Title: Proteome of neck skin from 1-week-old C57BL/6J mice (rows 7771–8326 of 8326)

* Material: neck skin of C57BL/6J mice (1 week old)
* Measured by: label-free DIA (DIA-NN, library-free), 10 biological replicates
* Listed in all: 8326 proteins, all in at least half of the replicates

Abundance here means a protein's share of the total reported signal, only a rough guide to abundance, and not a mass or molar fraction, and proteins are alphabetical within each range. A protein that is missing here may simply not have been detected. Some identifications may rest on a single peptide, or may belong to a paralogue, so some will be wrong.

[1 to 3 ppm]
6820408C15Rik (RIKEN cDNA 6820408C15 gene); 9930111J21Rik1 (RIKEN cDNA 9930111J21 gene 1); Aagab (Alpha- and gamma-adaptin-binding protein p34); Aar2 (Protein AAR2 homolog); Abhd17c (Alpha/beta hydrolase domain-containing protein 17C); Abl1 (Tyrosine-protein kinase ABL1); Abraxas1 (BRCA1-A complex subunit Abraxas 1); Abtb3 (Ankyrin repeat- and BTB/POZ domain-containing protein 3); Acvr1 (Activin receptor type-1); Adam15 (Disintegrin and metalloproteinase domain-containing protein 15); Adck5 (Uncharacterized aarF domain-containing protein kinase 5); Adcy6 (Adenylate cyclase type 6); Afg2b (ATPase family gene 2 protein homolog B); Alas1 (5-aminolevulinate synthase, non-specific, mitochondrial); Alg12 (Dol-P-Man:Man(7)GlcNAc(2)-PP-Dol alpha-1,6-mannosyltransferase); Ammecr1l (AMMECR1-like protein); Amotl2 (Angiomotin-like protein 2); Anapc11 (Anaphase-promoting complex subunit 11); Anapc16 (Anaphase-promoting complex subunit 16); Ankrd52 (Serine/threonine-protein phosphatase 6 regulatory ankyrin repeat subunit C); Ap3m2 (AP-3 complex subunit mu-2).
Apc (Adenomatous polyposis coli protein); Apc2 (Adenomatous polyposis coli protein 2); Arhgap28 (Rho GTPase-activating protein 28); Arhgap6 (Rho GTPase-activating protein 6); Arhgef9 (Rho guanine nucleotide exchange factor 9); Armc5 (Armadillo repeat-containing protein 5); Arrdc1 (Arrestin domain-containing protein 1); Atg2a (Autophagy-related protein 2 homolog A); Atp13a2 (Polyamine-transporting ATPase 13A2); Atpsckmt (ATP synthase subunit C lysine N-methyltransferase); Atxn1 (Ataxin-1); Bap1 (Ubiquitin carboxyl-terminal hydrolase BAP1); Bltp1 (Bridge-like lipid transfer protein family member 1); Bnc2 (Zinc finger protein basonuclin-2); Bok (Bcl-2-related ovarian killer protein); Borcs6 (BLOC-1-related complex subunit 6); Bpifa2 (BPI fold-containing family A member 2); Bpifb9b (BPI fold-containing family B, member 9B); Brf1 (Transcription factor IIIB 90 kDa subunit); Bri3 (Membrane protein BRI3); Brms1l (Breast cancer metastasis-suppressor 1-like protein).
Btbd1 (BTB/POZ domain-containing protein 1); Bud13 (BUD13 homolog); Cacng1 (Voltage-dependent calcium channel gamma-1 subunit); Camkk1 (Calcium/calmodulin-dependent protein kinase kinase 1); Camlg (Guided entry of tail-anchored proteins factor CAMLG); Cbx6 (Chromobox protein homolog 6); Ccdc126 (Coiled-coil domain-containing protein 126); Ccdc174 (Coiled-coil domain-containing protein 174); Ccdc88c (Protein Daple); Ccne2 (G1/S-specific cyclin-E2); Ccnl1 (Cyclin-L1); Cd180 (CD180 antigen); Cd59a (CD59A glycoprotein); Cd99l2 (CD99 antigen-like protein 2); Cdan1 (Codanin-1); Cdk14 (Cyclin-dependent kinase 14); Cend1 (Cell cycle exit and neuronal differentiation protein 1); Cenpx (Centromere protein X); Cep76 (Centrosomal protein of 76 kDa); Chd7 (Chromodomain-helicase-DNA-binding protein 7); Cir1 (Corepressor interacting with RBPJ 1).
Clca2 (Calcium-activated chloride channel regulator 2); Clca4a (Calcium-activated chloride channel regulator 4A); Cldn10 (Claudin-10); Cldn8 (Claudin-8); Clec16a (Protein CLEC16A); Clspn (Claspin); Clstn1 (Calsyntenin-1); Cmip (C-Maf-inducing protein); Cnep1r1 (Nuclear envelope phosphatase-regulatory subunit 1); Cnksr1 (Connector enhancer of kinase suppressor of Ras 1); Cntnap1 (Contactin-associated protein 1); Coq10a (Coenzyme Q10A); Cox4i2 (Cytochrome c oxidase subunit 4 isoform 2, mitochondrial); Cpb2 (Carboxypeptidase B2); Cry1/Cry2 (Cryptochrome-1); Csgalnact2 (Chondroitin sulfate N-acetylgalactosaminyltransferase 2); Cttnbp2 (Cortactin-binding protein 2); Cyb561d2 (Transmembrane reductase CYB561D2); Cyb5d2 (Neuferricin); Cyp4f37 (Cytochrome P450, family 4, subfamily f, polypeptide 37); Cyth2 (Cytohesin-2).
Dact3 (Dapper homolog 3); Dchs1 (Protocadherin-16); Ddias (DNA damage-induced apoptosis suppressor protein); Dennd11 (DENN domain-containing protein 11); Dennd2d (DENN domain-containing protein 2D); Dennd4a (DENN/MADD domain-containing 4A); Dgcr8 (Microprocessor complex subunit DGCR8); Dhx34 (Probable ATP-dependent RNA helicase DHX34); Dhx40 (Probable ATP-dependent RNA helicase DHX40); Dkk3 (Dickkopf-related protein 3); Dnaaf4 (Dynein axonemal assembly factor 4); Dnase1l1 (Deoxyribonuclease-1-like 1); Dnlz (DNL-type zinc finger protein); Dop1a (Protein DOP1A); Dus2 (tRNA-dihydrouridine(20) synthase [NAD(P)+]-like); Ebag9 (Receptor-binding cancer antigen expressed on SiSo cells); Eef1akmt2 (EEF1A lysine methyltransferase 2); Egf (Pro-epidermal growth factor); Eif1b (Eukaryotic translation initiation factor 1b); Epx (Eosinophil peroxidase); Erbb3 (Receptor tyrosine-protein kinase erbB-3).
Ercc5 (DNA excision repair protein ERCC-5); Erich1 (Glutamate-rich 1); Ess2 (Splicing factor ESS-2 homolog); Evi5 (Ecotropic viral integration site 5 protein); Ext2 (Exostosin-2); Fam104a (Family with sequence similarity 104, member A); Fam118b (Protein FAM118B); Fastkd5 (FAST kinase domain-containing protein 5, mitochondrial); Fbxl15 (F-box/LRR-repeat protein 15); Fbxl8 (F-box/LRR-repeat protein 8); Fbxo42 (F-box only protein 42); Fbxo9 (F-box only protein 9); Fbxw17 (F-box and WD-40 domain protein 17); Fgf13 (Fibroblast growth factor 13); Fhdc1 (FH2 domain-containing protein 1); Fig4 (Polyphosphoinositide phosphatase); Flcn (Folliculin); Foxj2 (Forkhead box protein J2); Fsip2 (Fibrous sheath-interacting protein 2); Fundc1 (FUN14 domain-containing protein 1); Galnt18 (Polypeptide N-acetylgalactosaminyltransferase 18).
Galnt6 (Polypeptide N-acetylgalactosaminyltransferase 6); Ganc (Neutral alpha-glucosidase C); Gata4 (Transcription factor GATA-4); Gcfc2 (Intron Large complex component GCFC2); Gipc2 (PDZ domain-containing protein GIPC2); Gltpd2 (Glycolipid transfer protein domain-containing protein 2); Gm10490 (Predicted gene 10490); Gon7 (EKC/KEOPS complex subunit GON7); Gorab (RAB6-interacting golgin); Gpatch4 (G patch domain-containing protein 4); Gpr155 (Lysosomal cholesterol signaling protein); Gpr173 (Probable G-protein coupled receptor 173); Grk5 (G protein-coupled receptor kinase 5); Gstcd (Glutathione S-transferase C-terminal domain-containing protein); Gtf2h1 (General transcription factor IIH subunit 1); Gtpbp2 (GTP-binding protein 2); Gtpbp3 (5-taurinomethyluridine-[tRNA] synthase subunit GTPB3, mitochondrial); Gtpbp6 (Putative GTP-binding protein 6); Haus8 (HAUS augmin-like complex subunit 8); Hdac8 (Histone deacetylase 8); Helz (Probable helicase with zinc finger domain).
Hk3 (Hexokinase-3); Hltf (Helicase-like transcription factor); Hmga2 (High mobility group protein HMGI-C); Hmgxb4 (HMG box domain-containing 4); Homer2 (Homer protein homolog 2); Hus1 (Checkpoint protein HUS1); Hyal2 (Hyaluronidase-2); Hycc1 (Hyccin); Ift46 (Intraflagellar transport protein 46 homolog); Ighmbp2 (DNA-binding protein SMUBP-2); Ighv1-15 (Immunoglobulin heavy variable 1-15); Ighv1-18 (Immunoglobulin heavy variable V1-18); Igkv8-19 (Immunoglobulin kappa variable 8-19); Iglc2 (Ig lambda-2 chain C region); Igsf10 (Immunoglobulin superfamily member 10); Il1r2 (Interleukin-1 receptor type 2); Ing1 (Inhibitor of growth protein 1); Ing5 (Inhibitor of growth protein 5); Ints15 (Integrator complex subunit 15); Iqgap3 (IQ motif-containing GTPase-activating protein 3); Irak1 (Interleukin-1 receptor-associated kinase 1).
Itgae (Integrin alpha-E); Itgb6 (Integrin beta-6); Jun (Transcription factor Jun); Kansl2 (KAT8 regulatory NSL complex subunit 2); Kctd14 (Potassium channel tetramerisation domain-containing 14); Kdm3a (Lysine-specific demethylase 3A); Kdm4b (Lysine-specific demethylase 4B); Kdm5a (Lysine-specific demethylase 5A); Khdc4 (KH homology domain-containing protein 4); Kif20a (Kinesin-like protein KIF20A); Kif23 (Kinesin-like protein KIF23); Klhdc2 (Kelch domain-containing protein 2); Klhl42 (Kelch-like protein 42); Klkb1 (Plasma kallikrein); Kng2 (HMW kininogen-II); Kptn (KICSTOR complex protein kaptin); Krit1 (Krev interaction trapped protein 1); Krtap21-1 (Keratin-associated protein 21-1); L3mbtl3 (Lethal(3)malignant brain tumor-like protein 3); Lbp (Lipopolysaccharide-binding protein); Leng1 (Leukocyte receptor cluster member 1 homolog).
Lhfpl2 (LHFPL tetraspan subfamily member 2 protein); Lipk (Lipase member K); Lmbrd1 (Lysosomal cobalamin transport escort protein LMBD1); Lratd2 (LRAT domain-containing 1); Lrch2 (Leucine-rich repeat and calponin homology domain-containing protein 2); Lrp4 (Low-density lipoprotein receptor-related protein 4); Lrrc75a (Leucine-rich repeat-containing protein 75A); Lsm5 (U6 snRNA-associated Sm-like protein LSm5); Lyst (Lysosomal-trafficking regulator); Maf (Transcription factor Maf); Maff (Transcription factor MafF); Map2k5 (Dual specificity mitogen-activated protein kinase kinase 5); Map4k3 (Mitogen-activated protein kinase kinase kinase kinase 3); Mcrs1 (Microspherule protein 1); Med11 (Mediator of RNA polymerase II transcription subunit 11); Med19 (Mediator of RNA polymerase II transcription subunit 19); Med28 (Mediator of RNA polymerase II transcription subunit 28); Med7 (Mediator of RNA polymerase II transcription subunit 7); Mfsd8 (Major facilitator superfamily domain-containing protein 8); Mlip (Muscular LMNA-interacting protein); Mlkl (Mixed lineage kinase domain-like protein).
Mllt3 (Protein AF-9); Mlx (Max-like protein X); Mocs2 (Molybdopterin synthase catalytic subunit); Mon1b (Vacuolar fusion protein MON1 homolog B); Mpg (DNA-3-methyladenine glycosylase); Mppe1 (Metallophosphoesterase 1); Mrpl52 (Large ribosomal subunit protein mL52); Mrtfa (Myocardin-related transcription factor A); Msantd2 (Myb/SANT-like DNA-binding domain-containing protein 2); Msh3 (DNA mismatch repair protein Msh3); Mthfd2l (Bifunctional methylenetetrahydrofolate dehydrogenase/cyclohydrolase 2, mitochondrial); Mthfs (5-formyltetrahydrofolate cyclo-ligase); Myh15 (Myosin, heavy chain 15); Myo9a (Unconventional myosin-IXa); N4bp1 (NEDD4-binding protein 1); Nadsyn1 (Glutamine-dependent NAD(+) synthetase); Naf1 (H/ACA ribonucleoprotein complex non-core subunit NAF1); Nat9 (Alpha/beta-tubulin-N-acetyltransferase 9); Nav2 (Neuron navigator 2); Ndst2 (Bifunctional heparan sulfate N-deacetylase/N-sulfotransferase 2); Nfat5 (Nuclear factor of activated T-cells 5).
Nfe2l1 (Endoplasmic reticulum membrane sensor NFE2L1); Nfx1 (Transcriptional repressor NF-X1); Nfya (Nuclear transcription factor Y subunit alpha); Ninj1 (Ninjurin-1); Nkapd1 (NKAP domain-containing 1); Nmnat1 (Nicotinamide/nicotinic acid mononucleotide adenylyltransferase 1); Nod1 (Nucleotide-binding oligomerization domain-containing protein 1); Nr1h4 (Bile acid receptor); Nrcam (Neuronal cell adhesion molecule); Ntrk3 (NT-3 growth factor receptor); Nubpl (Iron-sulfur cluster transfer protein NUBPL); Nudt13 (NAD(P)H pyrophosphatase NUDT13, mitochondrial); Nudt8 (Mitochondrial coenzyme A diphosphatase NUDT8); Or6n2 (Olfactory receptor); Orc4 (Origin recognition complex subunit 4); Orc5 (Origin recognition complex subunit 5); Pabir1 (P2R1A-PPP2R2A-interacting phosphatase regulator 1); Patl1 (Protein PAT1 homolog 1); Pcdhb14 (Protocadherin beta-14); Pde3b (cGMP-inhibited 3',5'-cyclic phosphodiesterase 3B); Peds1 (Plasmanylethanolamine desaturase 1).
Pfkfb3 (6-phosphofructo-2-kinase/fructose-2, 6-biphosphatase 3 splice variant 2); Pglyrp2 (N-acetylmuramoyl-L-alanine amidase); Phex (Phosphate-regulating neutral endopeptidase PHEX); Phf21a (PHD finger protein 21A); Pik3cd (Phosphatidylinositol 4,5-bisphosphate 3-kinase catalytic subunit delta isoform); Pkia (cAMP-dependent protein kinase inhibitor alpha); Pknox1 (Homeobox protein PKNOX1); Pla2g4f (Cytosolic phospholipase A2 zeta); Pla2g6 (85/88 kDa calcium-independent phospholipase A2); Plb1 (Phospholipase B1, membrane-associated); Plekhh3 (Pleckstrin homology domain-containing family H member 3); Plekhm1 (Pleckstrin homology domain-containing family M member 1); Polr3e (DNA-directed RNA polymerase III subunit RPC5); Pomgnt1 (Protein O-linked-mannose beta-1,2-N-acetylglucosaminyltransferase 1); Pomt1 (Protein O-mannosyl-transferase 1); Ppargc1a (Peroxisome proliferator-activated receptor gamma coactivator 1-alpha); Prkcq (Protein kinase C theta type); Prorp (Mitochondrial ribonuclease P catalytic subunit); Prr12 (Proline-rich protein 12); Ptcd1 (Pentatricopeptide repeat-containing protein 1, mitochondrial); Ptk6 (Protein-tyrosine kinase 6).
Ptrh1 (Probable peptidyl-tRNA hydrolase); Q3U6N9 (UPF0488 protein C8orf33 homolog); Q8K207 (Uncharacterized protein C1orf21 homolog); Q8R3Y5 (Uncharacterized protein C19orf47 homolog); Q922M7 (Ashwin); Rab28 (Ras-related protein Rab-28); Rad17 (Cell cycle checkpoint protein RAD17); Rad51 (DNA repair protein RAD51 homolog 1); Ralgapa2 (Ral GTPase-activating protein subunit alpha-2); Rasa4 (Ras GTPase-activating protein 4); Rb1 (Retinoblastoma-associated protein); Rbl2 (Retinoblastoma-like protein 2); Rbmx2 (RNA-binding motif protein, X-linked 2); Rcan1 (Calcipressin-1); Reep1 (Receptor expression-enhancing protein 1); Rftn2 (Raftlin-2); Rfxap (Regulatory factor X-associated protein); Rgma (Repulsive guidance molecule A); Rin2 (Ras and Rab interactor 2); Rlig1 (RNA ligase 1); Rnase1 (Ribonuclease pancreatic).
Rrp36 (Ribosomal RNA processing protein 36 homolog); Rsbn1l (Round spermatid basic protein 1-like); Rspry1 (RING finger and SPRY domain-containing protein 1); Rsrp1 (Arginine/serine-rich protein 1); Rtkn2 (Rhotekin-2); Rusc1 (AP-4 complex accessory subunit RUSC1); S100b (Protein S100-B); Sash3 (SAM and SH3 domain-containing protein 3); Scai (Protein SCAI); Scgb1b29 (ABPA7); Sdhaf4 (Succinate dehydrogenase assembly factor 4, mitochondrial); Sdk2 (Protein sidekick-2); Sema3e (Semaphorin-3E); Serpina10 (Protein Z-dependent protease inhibitor); Setd1b (Histone-lysine N-methyltransferase SETD1B); Sft2d1 (Vesicle transport protein SFT2A); Sh3bp5l (SH3 domain-binding protein 5-like); Shb (SH2 domain-containing adapter protein B); Shfl (Shiftless antiviral inhibitor of ribosomal frameshifting protein homolog); Shprh (E3 ubiquitin-protein ligase SHPRH); Sipa1l2 (Signal-induced proliferation-associated 1-like protein 2).
Sirt6 (NAD-dependent protein deacylase sirtuin-6); Slc12a6 (Solute carrier family 12 member 6); Slc18a2 (Synaptic vesicular amine transporter); Slc39a1 (Zinc transporter ZIP1); Smim15 (Small integral membrane protein 15); Smpd3 (Sphingomyelin phosphodiesterase 3); Snx13 (Sorting nexin-13); Spg11 (Spatacsin); Sppl2b (Signal peptide peptidase-like 2B); Srgap1 (SLIT-ROBO Rho GTPase-activating protein 1); Srgap3 (SLIT-ROBO Rho GTPase-activating protein 3); St3gal1 (CMP-N-acetylneuraminate-beta-galactosamide-alpha-2,3-sialyltransferase 1); St3gal6 (Type 2 lactosamine alpha-2,3-sialyltransferase); Sulf2 (Extracellular sulfatase Sulf-2); Sytl4 (Synaptotagmin-like protein 4); Szt2 (KICSTOR complex protein SZT2); Tada3 (Transcriptional adapter 3); Tbc1d20 (TBC1 domain family member 20); Tbc1d25 (TBC1 domain family member 25); Tbc1d7 (TBC1 domain family member 7); Tcf4 (Transcription factor 4).
Tdp2 (Tyrosyl-DNA phosphodiesterase 2); Tent2 (Poly(A) RNA polymerase GLD2); Terf1 (Telomeric repeat-binding factor 1); Tgtp2/Tgtp1 (T-cell-specific guanine nucleotide triphosphate-binding protein 2); Thap12 (52 kDa repressor of the inhibitor of the protein kinase); Timm22 (Mitochondrial import inner membrane translocase subunit Tim22); Tmcc1 (Transmembrane and coiled-coil domains protein 1); Tmem102 (Transmembrane protein 102); Tmem143 (Transmembrane protein 143); Tmem176b (Transmembrane protein 176B); Tmem198b (Transmembrane protein 198b); Tmem233 (Transmembrane protein 233); Tmem9 (Proton-transporting V-type ATPase complex assembly regulator TMEM9); Tnfaip8l2 (Tumor necrosis factor alpha-induced protein 8-like protein 2); Tns4 (Tensin-4); Trim26 (Tripartite motif-containing protein 26); Trim65 (E3 ubiquitin-protein ligase TRIM65); Trit1 (tRNA dimethylallyltransferase); Trmt10a (tRNA methyltransferase 10 homolog A); Trpv2 (Transient receptor potential cation channel subfamily V member 2); Tsc1 (Hamartin).
Ttc19 (Tetratricopeptide repeat protein 19, mitochondrial); Ttc22 (Tetratricopeptide repeat protein 22); Ttc28 (Tetratricopeptide repeat protein 28); Ttc3 (E3 ubiquitin-protein ligase TTC3); Ttf2 (Transcription termination factor 2); Tubgcp4 (Gamma-tubulin complex component 4); Tyk2 (Non-receptor tyrosine-protein kinase TYK2); Ubash3b (Ubiquitin-associated and SH3 domain-containing protein B); Ube2j2 (Ubiquitin-conjugating enzyme E2 J2); Ube2l6 (Ubiquitin/ISG15-conjugating enzyme E2 L6); Unc119 (Protein unc-119 homolog A); Usb1 (U6 snRNA phosphodiesterase 1); Usp11 (Ubiquitin carboxyl-terminal hydrolase 11); Usp28 (Ubiquitin carboxyl-terminal hydrolase 28); Uxs1 (UDP-glucuronic acid decarboxylase 1); Vamp5 (Vesicle-associated membrane protein 5); Vasn (Vasorin); Wdcp (WD repeat and coiled-coil-containing protein); Wdfy4 (WD repeat- and FYVE domain-containing protein 4); Wdr35 (WD repeat-containing protein 35); Wdr83 (WD repeat domain-containing protein 83).
Wdr89 (WD repeat-containing protein 89); Wwc1 (Protein KIBRA); Wwp1 (NEDD4-like E3 ubiquitin-protein ligase WWP1); Xpr1 (Solute carrier family 53 member 1); Yae1d1 (Yae1 domain-containing 1); Yju2 (Splicing factor YJU2); Zbtb1 (Zinc finger and BTB domain-containing protein 1); Zbtb44 (Zinc finger and BTB domain-containing protein 44); Zcchc3 (Zinc finger CCHC domain-containing protein 3); Zfand5 (AN1-type zinc finger protein 5); Zfp217 (Zinc finger protein 217); Zfp560 (Zinc finger protein 560); Zfp651 (Zinc finger protein 651); Zfyve27 (Protrudin); Zgpat (Zinc finger CCCH-type with G patch domain-containing protein); Zhx3 (Zinc fingers and homeoboxes protein 3); Znf131 (Zinc finger protein 131); Znf318 (Zinc finger protein 318); Znf592 (Zinc finger protein 592); Znf609 (Zinc finger protein 609); Znf654 (Zinc finger protein 654).

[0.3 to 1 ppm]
Aadacl2 (Arylacetamide deacetylase-like 2); Aadacl4fm2 (AADACL4 family member 2); Adat1 (tRNA-specific adenosine deaminase 1); Adnp2 (Activity-dependent neuroprotector homeobox protein 2); Agtpbp1 (Cytosolic carboxypeptidase 1); Alg14 (UDP-N-acetylglucosamine transferase subunit ALG14); Alkbh7 (Alpha-ketoglutarate-dependent dioxygenase alkB homolog 7, mitochondrial); Ano1 (Anoctamin-1); Appbp2 (Amyloid protein-binding protein 2); Arel1 (Apoptosis-resistant E3 ubiquitin protein ligase 1); Arf1 (ADP-ribosylation factor 1); Arhgef37 (Rho guanine nucleotide exchange factor 37); Armcx1 (Armadillo repeat-containing X-linked protein 1).
Aurka (Aurora kinase A); Bcar3 (Breast cancer anti-estrogen resistance protein 3 homolog); Bcl2l11 (Bcl-2-like protein 11); Bend3 (BEN domain-containing protein 3); Bmpr1a (Bone morphogenetic protein receptor type-1A); Bspry (B box and SPRY domain-containing protein); Btnl9 (Butyrophilin-like protein 9); C2 (Complement C2); Cby1 (Protein chibby homolog 1); Ccdc120 (Coiled-coil domain-containing protein 120); Cd207 (C-type lectin domain family 4 member K); Cdca5 (Sororin); Cenpi (Centromere protein I).
Cep120 (Centrosomal protein of 120 kDa); Cfap57 (Cilia- and flagella-associated protein 57); Chek2 (Serine/threonine-protein kinase Chk2); Ctf1 (Cardiotrophin-1); Cuedc2 (CUE domain-containing protein 2); Cyp4f13 (Cytochrome P450 CYP4F13); Cyth4 (Cytohesin-4); Dcun1d2 (DCN1-like protein 2); Dlg5 (Disks large homolog 5); Dlgap5 (Disks large-associated protein 5); Dmac2 (Distal membrane-arm assembly complex protein 2); Dnah9 (Dynein, axonemal, heavy chain 9); Dph7 (Diphthine methyltransferase).
Dusp6 (Dual specificity protein phosphatase 6); Eeig2 (EEIG family member 2); Entpd7 (Ectonucleoside triphosphate diphosphohydrolase 7); Ezh1 (Histone-lysine N-methyltransferase EZH1); Faap100 (Fanconi anemia core complex-associated protein 100); Fam118a (Protein FAM118A); Fam221a (Protein FAM221A); Fam221b (Protein FAM221B); Fggy (FGGY carbohydrate kinase domain-containing protein); Foxj3 (Forkhead box protein J3); Foxn1 (Forkhead box protein N1); Garem1 (GRB2-associated and regulator of MAPK protein); Gas1 (Growth arrest-specific protein 1).
Gatad1 (GATA zinc finger domain-containing protein 1); Gm11639 (Predicted gene 11639); Gm8011 (Predicted gene 8011); Haus3 (HAUS augmin-like complex subunit 3); Hpse (Heparanase); Ifitm1 (Interferon-induced transmembrane protein 1); Igf1 (Insulin-like growth factor 1); Igfals (Insulin-like growth factor-binding protein complex acid labile subunit); Ighv3-6 (Ig heavy chain V region 3-6); Ighv5-12 (Immunoglobulin heavy variable 5-12); Ighv6-5 (Immunoglobulin heavy variable V6-5); Ing2 (Inhibitor of growth protein 2); Irag1 (Inositol 1,4,5-triphosphate receptor associated 1).
Isg20 (Interferon-stimulated gene 20 kDa protein); Itpk1 (Inositol-tetrakisphosphate 1-kinase); Kbtbd4 (Kelch repeat and BTB domain-containing protein 4); Lin54 (Protein lin-54 homolog); Lipt1 (Lipoyl amidotransferase LIPT1, mitochondrial); Lztr1 (Leucine-zipper-like transcriptional regulator 1); Lzts2 (Leucine zipper putative tumor suppressor 2); Mark1 (Serine/threonine-protein kinase MARK1); Marveld2 (MARVEL domain-containing protein 2); Mast4 (Microtubule-associated serine/threonine-protein kinase 4); Metap1d (Methionine aminopeptidase 1D, mitochondrial); Mettl18 (Histidine protein methyltransferase 1 homolog); Mill2 (MHC class I-like protein MILL2).
Mnd1 (Meiotic nuclear division protein 1 homolog); Msl2 (E3 ubiquitin-protein ligase MSL2); Mtcl1 (Microtubule cross-linking factor 1); Mtx3 (Metaxin); N4bp2 (NEDD4-binding protein 2); Npr1 (Atrial natriuretic peptide receptor 1); Nrde2 (Nuclear exosome regulator NRDE2); Nsrp1 (Nuclear speckle splicing regulatory protein 1); Nudt15 (Nucleotide triphosphate diphosphatase NUDT15); Orai1 (Calcium release-activated calcium channel protein 1); Pak3 (Serine/threonine-protein kinase PAK 3); Pask (PAS domain-containing serine/threonine-protein kinase); Patz1 (POZ (BTB) and AT hook-containing zinc finger 1).
Pcgf2 (Polycomb group RING finger protein 2); Pigb (GPI alpha-1,2-mannosyltransferase 3); Pigbos1 (Pigb opposite strand 1); Pign (GPI ethanolamine phosphate transferase 1); Pip (Prolactin-inducible protein homolog); Pla2g4c (Cytosolic phospholipase A2 gamma); Plekhm2 (Pleckstrin homology domain-containing family M member 2); Prmt6 (Protein arginine N-methyltransferase 6); Prpf40b (Pre-mRNA-processing factor 40 homolog B); Psen2 (Presenilin-2); Q8R092 (Protein C1orf43 homolog); Radil (Ras-associating and dilute domain-containing protein); Rangrf (Ran guanine nucleotide release factor).
Rassf4 (Ras association domain-containing protein 4); Rhoq (Rho-related GTP-binding protein RhoQ); Rin1 (Ras and Rab interactor 1); Rlim (E3 ubiquitin-protein ligase RLIM); Rmdn2 (Regulator of microtubule dynamics protein 2); Rnf168 (E3 ubiquitin-protein ligase RNF168); Rnf34 (E3 ubiquitin-protein ligase RNF34); Rnf4 (E3 ubiquitin-protein ligase RNF4); Rrm2b (Ribonucleoside-diphosphate reductase subunit M2 B); Rundc1 (RUN domain-containing protein 1); Scgb1b2 (ABPA2); Sdc2 (Syndecan-2); Secisbp2 (Selenocysteine insertion sequence-binding protein 2).
Sema4a (Semaphorin-4A); Sh3bp2 (SH3 domain-binding protein 2); Sirt3 (NAD-dependent protein deacetylase sirtuin-3); Sirt4 (NAD-dependent protein lipoamidase sirtuin-4, mitochondrial); Slc25a19 (Mitochondrial thiamine pyrophosphate carrier); Slc36a2 (Proton-coupled amino acid transporter 2); Smarca1 (SWI/SNF-related matrix-associated actin-dependent regulator of chromatin subfamily A member 1); Sp110 (Sp110 nuclear body protein); Spi1 (Transcription factor PU.1); Stard3 (StAR-related lipid transfer protein 3); Supt3 (SPT3, SAGA and STAGA complex component); Svep1 (Sushi, von Willebrand factor type A, EGF and pentraxin domain-containing protein 1); Tbc1d12 (TBC1 domain family member 12).
Tbrg1 (Transforming growth factor beta regulator 1); Tcp11l1 (T-complex protein 11-like protein 1); Tfpt (TCF3 fusion partner homolog); Tm7sf3 (Transmembrane 7 superfamily member 3); Trdmt1 (tRNA (cytosine(38)-C(5))-methyltransferase); Tspoap1 (Peripheral-type benzodiazepine receptor-associated protein 1); Ttc17 (Tetratricopeptide repeat protein 17); Ttf1 (Transcription termination factor 1); Tti1 (TELO2-interacting protein 1 homolog); Tti2 (TELO2-interacting protein 2); Ttyh2 (Protein tweety homolog 2); Ttyh3 (Protein tweety homolog 3); Tyw3 (tRNA wybutosine-synthesizing protein 3 homolog).
Ube2e2 (Ubiquitin-conjugating enzyme E2 E2); Vezt (Vezatin); Vma12 (Vacuolar ATPase assembly protein VMA12); Zfand3 (AN1-type zinc finger protein 3); Zfp512b (Zinc finger protein 512B); Zfy2 (Zinc finger Y-chromosomal protein 2); Znf516 (Zinc finger protein 516).

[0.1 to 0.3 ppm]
Cgrrf1 (Cell growth regulator with RING finger domain protein 1); Eeig1 (Early estrogen-induced gene 1 protein); Izumo1 (Izumo sperm-egg fusion protein 1); Plek2 (Pleckstrin-2); Rpap2 (Putative RNA polymerase II subunit B1 CTD phosphatase Rpap2); Srf (Serum response factor); Wdr19 (WD repeat-containing protein 19).